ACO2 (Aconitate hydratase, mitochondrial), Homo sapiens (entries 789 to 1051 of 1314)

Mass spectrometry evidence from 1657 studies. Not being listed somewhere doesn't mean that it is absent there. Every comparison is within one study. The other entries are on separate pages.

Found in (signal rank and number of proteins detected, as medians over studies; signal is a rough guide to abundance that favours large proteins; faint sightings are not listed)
SCC61 cells — no. 770 of 3300 (1 study)
HEK293T cells (Homo sapiens with Human immunodeficiency virus 2) — no. 380 of 820 (1 study)
neural retina — no. 380 of 810 (1 study)
SUIT-2 cells — no. 640 of 2300 (2 studies, 520 to 760)
CHP-212 cells — no. 590 of 1900 (1 study)
foreskin fibroblasts — no. 740 of 3000 (3 studies, 400 to 880)
NLF cells — no. 810 of 3600 (1 study)
cytotrophoblast progenitor cells — no. 730 of 2900 (1 study)
fibroblastic foci — no. 610 of 2000 (2 studies, 420 to 800)
cardiac endothelial cells — no. 1300 of 8400 (1 study)
bone marrow stromal cells — no. 730 of 2800 (2 studies, 410 to 1000)
MO3.13 cells — no. 590 of 1800 (4 studies, 340 to 740)
HFE cells — no. 560 of 1700 (1 study)
cerebellar white matter — no. 410 of 890 (1 study)
bronchoalveolar lavage fluid — no. 790 of 3300 (2 studies, 350 to 1200)
oral squamous cell carcinoma tissue — no. 570 of 1700 (1 study)
circulating osteoprogenitor cells — no. 740 of 2900 (1 study)
alveoli — no. 520 of 1400 (1 study)
iPSC-derived cardiomyocyte differentiation culture — no. 920 of 4400 (1 study)
IMR-32 cells — no. 800 of 3200 (1 study)
SUP-T1 cells — no. 740 of 2700 (2 studies, 550 to 920)
MKN45 cells — no. 710 of 2400 (1 study)
HGEK-16 gingival keratinocytes (Homo sapiens with Aggregatibacter aphrophilus) — no. 840 of 3300 (1 study)
intracellular in epithelial cells (Pseudomonas aeruginosa with Homo sapiens) — no. 950 of 4200 (1 study)
abdominal aorta — no. 360 of 600 (1 study)
intrahepatic cholangiocarcinoma cell lines — no. 750 of 2700 (1 study)
peripheral nerve — no. 310 of 450 (1 study)
MDA-MB-436 cells — no. 590 of 1600 (1 study)
myoblasts (Homo sapiens with Zika virus) — no. 840 of 3300 (1 study)
ChiPS4 cells — no. 920 of 3900 (1 study)
vestibular schwannoma — no. 340 of 530 (1 study)
H1944 cells — no. 770 of 2700 (1 study)
Caki-1 cells — no. 790 of 2800 (2 studies, 530 to 1100)
A375 cells — no. 1100 of 5800 (13 studies, middle half 770 to 1300)
cardiac fibroblasts — no. 860 of 3200 (2 studies, 570 to 1100)
lymph node perfusate — no. 580 of 1500 (1 study)
gingival crevicular fluid (Homo sapiens with microbial community) — no. 760 of 2500 (1 study)
HEK293T cells (Homo sapiens with Human immunodeficiency virus 1) — no. 440 of 800 (1 study)
NT2 cells — no. 1200 of 6100 (2 studies, 1100 to 1300)
T-ALL cells — no. 720 of 2100 (1 study)
lung alveoli — no. 650 of 1700 (1 study)
HT-29 cells — no. 1300 of 7100 (6 studies, 160 to 1500)
dental pulp — no. 460 of 870 (1 study)
pancreatic ductal adenocarcinoma cells — no. 600 of 1400 (1 study)
A549-ACE2 cells (Homo sapiens with Severe acute respiratory syndrome-related coronavirus) — no. 1200 of 5700 (1 study)
H292 cells — no. 650 of 1700 (1 study)
skull — no. 1000 of 4200 (2 studies, 600 to 1500)
femoral artery — no. 960 of 3600 (1 study)
mature scar — no. 600 of 1400 (1 study)
SQ20B cells — no. 920 of 3200 (1 study)
HFF-1 cells (Homo sapiens with Monkeypox virus) — no. 900 of 3000 (1 study)
vertebra bone marrow — no. 1200 of 5400 (1 study)
DU145 cells — no. 1300 of 6200 (2 studies, 950 to 1700)
ACHN cells — no. 970 of 3400 (1 study)
neutrophils — no. 890 of 2900 (5 studies, 640 to 1600)
QBI-293 cells — no. 1400 of 7000 (1 study)
BEAS-2B cells — no. 840 of 2500 (3 studies, 400 to 1400)
gastric tumor tissue immune cells — no. 680 of 1600 (1 study)
endometrial organoids — no. 550 of 1100 (1 study)
anterior lens capsule — no. 1200 of 5500 (1 study)
feces — no. 420 of 610 (1 study)
mural thrombus — no. 710 of 1700 (1 study)
teratoma — no. 1000 of 3400 (1 study)
adipose-derived stem cells — no. 980 of 3100 (1 study)
H1688 cells — no. 840 of 2200 (1 study)
iPSC-derived neural stem cells (Homo sapiens with Zika virus) — no. 700 of 1500 (1 study)
blood neutrophils — no. 1100 of 3800 (9 studies, middle half 650 to 1400)
HK-2 cells (Homo sapiens with Severe acute respiratory syndrome coronavirus 2) — no. 1200 of 4300 (1 study)
sputum — no. 870 of 2200 (2 studies, 780 to 960)
subplate — no. 530 of 830 (1 study)
A375R cells — no. 1400 of 5600 (1 study)
AGS cells — no. 1400 of 5300 (3 studies, 960 to 1400)
MKN cells — no. 900 of 2200 (1 study)
IMR-90 cells — no. 1700 of 7500 (1 study)
H1792 cells — no. 1000 of 2900 (1 study)
iPSC-derived neural stem cells — no. 760 of 1500 (1 study)
epithelial cells — no. 1000 of 2900 (1 study)
gastric tumor tissue — no. 760 of 1500 (1 study)
tear fluid — no. 1100 of 3000 (5 studies, 960 to 1800)
striatum — no. 580 of 840 (1 study)
prostate tumor orthograft (Homo sapiens with Mus musculus) — no. 1000 of 2700 (1 study)
ES-2 cells — no. 1400 of 4800 (1 study)
Flp-In 293 cells — no. 1800 of 7700 (1 study)
epiretinal membrane — no. 690 of 1200 (1 study)
BPH1 cells — no. 810 of 1600 (1 study)
786-O cells — no. 830 of 1600 (3 studies, 32 to 990)
nasal secretions — no. 770 of 1400 (1 study)
low-grade serous ovarian cancer cells — no. 1300 of 3400 (1 study)
iPSC-derived neural stem cells (Homo sapiens with Dengue virus) — no. 850 of 1500 (1 study)
ECRF24 cells — no. 1300 of 3300 (1 study)
MRC-5 cells — no. 1300 of 3500 (1 study)
stratum corneum — no. 1300 of 3500 (1 study)
bone marrow mesenchymal progenitor cells — no. 1300 of 3500 (1 study)
gastric tumor stroma — no. 900 of 1500 (1 study)
HCT-15 cells — no. 1800 of 5900 (2 studies, 630 to 3000)
differentiated SH-SY5Y cells — no. 860 of 1300 (1 study)
RD cells (Homo sapiens with Enterovirus A71) — no. 1200 of 2600 (1 study)
TIG-3 cells — no. 2000 of 6700 (1 study)
HFE145 cells — no. 1200 of 2400 (1 study)
hESC-derived organoids — no. 2200 of 7200 (1 study)
uterine fluid — no. 1400 of 2400 (1 study)
LN-18 cells — no. 1500 of 2300 (1 study)
blood — no. 1900 of 3400 (1 study)

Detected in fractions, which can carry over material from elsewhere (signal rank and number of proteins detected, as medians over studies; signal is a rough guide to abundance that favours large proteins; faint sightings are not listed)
angular gyrus, Sarkosyl-soluble fraction — no. 11 of 4000 (1 study)
substantia nigra, synaptosomes — no. 12 of 1100 (1 study)
retina, lysis buffer extract — no. 35 of 4400 (1 study)
U2OS cells, mitochondria — no. 28 of 2100 (1 study)
frontal cortex, aggregate-depleted supernatant — no. 24 of 1500 (1 study)
cerebral cortex, synaptoneurosomes — no. 50 of 5400 (1 study)
retinal pigment epithelium, mitochondria-enriched fraction — no. 44 of 4100 (1 study)
angular gyrus, sarkosyl-insoluble fraction — no. 65 of 7500 (1 study)
fibroblasts, mitochondria — no. 37 of 2300 (1 study)
spinal cord, synaptoneurosomes — no. 61 of 5500 (1 study)
SH-SY5Y cells, mitochondria — no. 45 of 3000 (1 study)
gastric mucus, mucus — no. 26 of 970 (1 study)
liver, mitochondria — no. 20 of 520 (1 study)
skeletal muscle, mitochondria-enriched fraction — no. 29 of 1100 (1 study)
adipocytes, mitochondria — no. 43 of 2000 (1 study)
substantia nigra pars compacta, neuromelanin granules — no. 33 of 1200 (1 study)
glomerulus, cellular fraction — no. 47 of 2300 (1 study)
white matter, extracellular vesicles — no. 60 of 3500 (1 study)
retina, RIPA buffer extract — no. 73 of 4600 (1 study)
iPSC-derived cortical neurons, insoluble fraction — no. 64 of 3200 (1 study)
K562 cells, mitochondria — no. 64 of 3100 (1 study)
Brodmann area 39 cortex, sarkosyl-insoluble fraction — no. 40 of 1200 (1 study)
U2OS cells, mitochondria-enriched membranes — no. 77 of 3900 (1 study)
U2OS cells, mitochondrial membranes — no. 75 of 3600 (1 study)
brain, total lysate — no. 41 of 1100 (1 study)
HAP1 cells, mitochondria — no. 66 of 2700 (1 study)
brain, sarkosyl-insoluble fraction — no. 66 of 2500 (1 study)
kidney tubulointerstitium, cellular fraction — no. 59 of 2000 (1 study)
HEK293T cells, mitochondria — no. 72 of 2800 (3 studies, 69 to 120)
HepG2 cells, mitochondria — no. 58 of 1700 (1 study)
PC-3 cells, membranes — no. 96 of 4600 (1 study)
cingulate gyrus, sarkosyl-insoluble fraction — no. 48 of 1100 (1 study)
T47D cells, mitochondria — no. 73 of 2100 (1 study)
cerebral cortex, sarkosyl-insoluble fraction — no. 72 of 1800 (1 study)
MOLM-13 cells, mitochondria — no. 77 of 2100 (1 study)
K562 cells, lysosomes — no. 120 of 3700 (1 study)
K562 cells, mitochondria soluble fraction — no. 89 of 2200 (1 study)
MCF7 cells, membrane and organelle fraction — no. 83 of 1800 (1 study)
HEK293 cells, mitochondria — no. 110 of 2900 (7 studies, 56 to 420)
fibroblasts, organelles — no. 170 of 6700 (1 study)
hippocampus, lysis buffer extract — no. 140 of 4300 (1 study)
prefrontal cortex, large extracellular vesicles — no. 73 of 1100 (1 study)
pancreatic ductal adenocarcinoma cells, secretome — no. 130 of 3100 (1 study)
MCF-12F cells, mitochondria — no. 110 of 2100 (1 study)
cerebral cortex, synaptosomes — no. 70 of 840 (1 study)
brain, extracellular matrix — no. 90 of 1200 (1 study)
fibroblasts, organelles (Homo sapiens with Murine respirovirus) — no. 210 of 6700 (1 study)
kidney organoids, extracellular matrix — no. 160 of 3500 (1 study)
fibroblasts, mitochondria-enriched membranes — no. 150 of 3100 (1 study)
MDA-MB-231 cells, mitochondria — no. 130 of 2100 (1 study)
frontal cortex, high-speed pellet — no. 95 of 1100 (1 study)
glioblastoma cells, mitochondria-associated membranes — no. 250 of 7500 (1 study)
fibroblasts, nucleus — no. 250 of 6600 (1 study)
bone marrow, extracellular vesicles — no. 95 of 950 (1 study)
podocytes, integrin adhesion complexes — no. 52 of 280 (1 study)
stomach, ultrafiltrate below 10 kDa — no. 130 of 1700 (1 study)
HCT116 cells, mitochondria — no. 100 of 1000 (1 study)
HEK293 cells, soluble fraction — no. 220 of 4300 (1 study)
kidney organoids, cellular fraction — no. 210 of 4100 (1 study)
MDA-MB-231 cells, membranes — no. 220 of 4300 (1 study)
brain microvessels, microvessels — no. 140 of 1600 (1 study)
K562 cells, lysosomal insoluble fraction — no. 210 of 3600 (1 study)
K562 cells, NP-40-soluble fraction — no. 250 of 5400 (1 study)
fibroblasts, nucleus (Homo sapiens with Murine respirovirus) — no. 280 of 6600 (1 study)
umbilical vein endothelial cells, mitochondria — no. 190 of 2900 (1 study)
liver, low-speed pellet — no. 220 of 3600 (1 study)
RPMI 8226 cells, cell surface — no. 200 of 2900 (2 studies, 190 to 200)
LAPC-4 cells, extracellular vesicles — no. 280 of 5600 (1 study)
HEK293F cells, microsomes — no. 220 of 3500 (1 study)
glioblastoma cells, culture medium — no. 180 of 2300 (1 study)
HEK293 cells, exported nanoparticle-condensate complexes — no. 190 of 2500 (1 study)
omentum, extracellular matrix — no. 110 of 730 (1 study)
induced pluripotent stem cells, mitochondria-enriched membranes — no. 230 of 3300 (1 study)
substantia nigra, neuromelanin granules — no. 170 of 1800 (1 study)
MIA PaCa-2 cells, soluble fraction — no. 180 of 2000 (1 study)
skin, cellular extract — no. 160 of 1500 (1 study)
PC-3 cells, extracellular vesicles — no. 250 of 3600 (1 study)
brain white matter, myelin — no. 290 of 4600 (1 study)
fetal cortex cerebroids, cellular CHAPS-soluble fraction — no. 220 of 2700 (1 study)
middle frontal gyrus, membranes — no. 180 of 1700 (1 study)
LNCaP cells, extracellular vesicles — no. 280 of 3800 (1 study)
trophectoderm stem cells, nanovesicles — no. 210 of 2100 (1 study)
HD-MB03 cells, nucleus — no. 210 of 2200 (1 study)
Caco-2 cells, membranes — no. 250 of 2600 (1 study)
parietal cortex, extracellular matrix — no. 120 of 590 (1 study)
HEK293F cells, cytoplasm — no. 370 of 5700 (1 study)
umbilical vein endothelial cells, mitochondria (Homo sapiens with Acinetobacter baumannii) — no. 250 of 2600 (1 study)
engineered vascular tissue, soluble extract — no. 450 of 8100 (1 study)
activated naive B cells, organelles — no. 110 of 470 (1 study)
hippocampus, RIPA buffer extract — no. 340 of 4200 (1 study)
HPDE cells, culture medium — no. 240 of 2000 (1 study)
metastatic melanoma tissue, extracellular vesicles — no. 430 of 6000 (1 study)
C-33 A cells, cytoplasm — no. 270 of 2300 (1 study)
L363 cells, cell surface — no. 310 of 3000 (1 study)
iPSC-derived motor neurons, synaptosomes — no. 320 of 3300 (1 study)
SiHa cells, cytoplasm — no. 260 of 2200 (1 study)
bronchial epithelial cells, apical secretome — no. 130 of 500 (1 study)
MCF7 cells, nucleus — no. 180 of 980 (1 study)
fetal cortex cerebroids, insoluble extracellular matrix fraction — no. 290 of 2500 (1 study)
spinal cord, insoluble fraction — no. 160 of 690 (1 study)
CD138+ myeloma plasma cells, cell surface — no. 140 of 510 (1 study)
HEK293 cells, nucleoplasm — no. 370 of 3700 (2 studies, 150 to 580)
HEK293T cells, mitoribosomes — no. 150 of 580 (1 study)
fetal cortex cerebroids, soluble ECM fraction — no. 330 of 2800 (1 study)
skin, amyloid fibril extract — no. 270 of 1900 (1 study)
NCCIT cells, membranes — no. 360 of 3400 (1 study)
pancreatic cancer stem cells, culture medium — no. 240 of 1400 (1 study)
bronchial epithelial cells, mucus — no. 400 of 4000 (1 study)
kidney tubulointerstitium, extracellular matrix-enriched fraction — no. 250 of 1500 (1 study)
liver, RIPA-soluble fraction — no. 310 of 2200 (1 study)
cerebral cortex, insoluble fraction — no. 230 of 1200 (1 study)
frontal cortex, extracellular matrix — no. 200 of 900 (1 study)
iPSC-derived astrocytes, culture medium — no. 380 of 3100 (1 study)
U2OS cells, SDS-insoluble fraction — no. 210 of 1000 (1 study)
blood serum, depleted of abundant proteins — no. 240 of 1200 (1 study)
plasma cells, cell surface — no. 420 of 3500 (1 study)
nasal epithelial cells, mucus — no. 450 of 4000 (1 study)
pancreatic cancer cell lines, cell surface — no. 440 of 3600 (1 study)
foreskin fibroblasts, cytoplasm — no. 590 of 5900 (1 study)
AMO-1 cells, cell surface — no. 410 of 2600 (3 studies, 180 to 640)
HUVEC, culture medium — no. 460 of 3100 (1 study)
16HBE14o- cells, microvesicles — no. 500 of 3800 (1 study)
HCT116 cells, nucleus — no. 530 of 4100 (2 studies, 470 to 580)
pancreatic cancer cells, culture medium — no. 310 of 1300 (1 study)
HNSCC cell lines, culture medium — no. 470 of 3000 (1 study)
H1299 cells, nuclear inclusions — no. 510 of 3300 (1 study)
RS4;11 cells, cell surface — no. 450 of 2600 (1 study)
MDA-MB-231 cells, culture medium — no. 430 of 2300 (2 studies, 410 to 450)
HCT116 cells, cytoplasm — no. 490 of 3000 (2 studies, 350 to 620)
virions (Human betaherpesvirus 5 with Homo sapiens) — no. 480 of 2800 (1 study)
HS-5 cells, culture medium — no. 400 of 1900 (1 study)
blood plasma, extracellular vesicles — no. 480 of 2700 (2 studies, 290 to 660)
MDS-L cells, nucleus — no. 460 of 2400 (1 study)
frontal cortex, sarkosyl-insoluble fraction — no. 430 of 2100 (1 study)
EBV B lymphoblastoid cells, cell surface — no. 490 of 2700 (1 study)
IMR-90 cells, lysosomes — no. 340 of 1300 (1 study)
Huh7 cells, cytoplasm — no. 730 of 5700 (1 study)
lung, soluble fraction — no. 470 of 2300 (1 study)
BEAS-2B cells, cytoplasm — no. 620 of 3800 (1 study)
HBEC34-KT cells, culture medium — no. 720 of 5000 (1 study)
appendix, lysosome-enriched fraction — no. 470 of 2100 (1 study)
brain microvascular endothelial cells, extracellular vesicles — no. 550 of 2900 (1 study)
engineered vascular tissue, ECM-enriched extract (guanidine) — no. 900 of 7800 (1 study)
brain microvascular endothelial cells, culture medium — no. 420 of 1700 (1 study)
N/TERT keratinocytes, cell surface — no. 570 of 2800 (1 study)
ARH-77 cells, cell surface — no. 560 of 2500 (1 study)
Jurkat cells, extracellular vesicles — no. 770 of 4600 (1 study)
MDA-MB-231 cells, extracellular vesicles — no. 500 of 1900 (1 study)
K562 cells, mitochondria insoluble fraction — no. 610 of 2700 (1 study)
myeloma plasma cells, cell surface — no. 530 of 2000 (1 study)
BV-173 cells, cell surface — no. 590 of 2500 (1 study)
cerebral cortex, microvessels — no. 920 of 6100 (1 study)
naive pluripotent stem cells, chromatin — no. 890 of 5600 (1 study)
THP-1 cells, culture medium — no. 520 of 2000 (1 study)
TOM-1 cells, cell surface — no. 580 of 2300 (1 study)
breast adipose tissue, extracellular vesicles — no. 580 of 2300 (1 study)
SEM cells, cell surface — no. 600 of 2400 (1 study)
apoptotic bodies, extracellular vesicles — no. 590 of 2200 (1 study)
SK-BR-3 cells, membranes — no. 620 of 2500 (1 study)
lung adenocarcinoma cell lines, membranes — no. 590 of 2200 (1 study)